**Metabolites identified in Huazhuan brick dark tea leaves (Camellia sinensis)**

Huazhuan brick tea is a compressed dark tea from Anhua in Hunan. Like other Chinese dark teas, it is made by microbial fermentation of tea leaves followed by ageing. Metabolites were identified by matching LC-MS/MS spectra to reference libraries, using samples from different producers and storage times.

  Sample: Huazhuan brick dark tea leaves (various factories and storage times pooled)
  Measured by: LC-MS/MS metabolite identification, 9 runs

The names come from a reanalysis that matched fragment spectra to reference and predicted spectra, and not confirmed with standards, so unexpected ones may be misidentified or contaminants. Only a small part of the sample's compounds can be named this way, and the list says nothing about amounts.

Gallic acid: seen in 9 of 9 runs; Glutamic acid: seen in 9 of 9 runs; Glycerophosphocholine: seen in 9 of 9 runs; Quinic acid: seen in 9 of 9 runs; 4-Guanidinobutanoic acid: seen in 8 of 9 runs; Arginine: seen in 8 of 9 runs; Aspartic acid: seen in 6 of 9 runs; Guanine: seen in 6 of 9 runs; Loliolide: seen in 6 of 9 runs; Epicatechin: seen in 4 of 9 runs; Teadenol A: seen in 4 of 9 runs; N-Acetylglutamic acid: seen in 3 of 9 runs; Phosphocholine: seen in 3 of 9 runs.

Teadenol A was identified here. It is a catechin-derived compound known to form when fungi ferment tea. Gallic acid, quinic acid and glycerophosphocholine were matched in every run, along with several amino acids.